I79_021415 – Voltage-gated potassium channel subunit beta-1 in Cricetulus griseus

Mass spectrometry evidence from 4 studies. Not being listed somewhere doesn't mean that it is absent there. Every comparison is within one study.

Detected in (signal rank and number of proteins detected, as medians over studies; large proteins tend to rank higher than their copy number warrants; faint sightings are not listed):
CHO-K1 cells  rank 1200 of 4400 (3 studies, 560 to 1400)
CHO-K1GS cells  rank 2300 of 4700 (1 study)

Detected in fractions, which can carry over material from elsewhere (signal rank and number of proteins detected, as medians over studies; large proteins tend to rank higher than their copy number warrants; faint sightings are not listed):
CHO cells, subcellular fractions pooled  rank 780 of 4600 (1 study)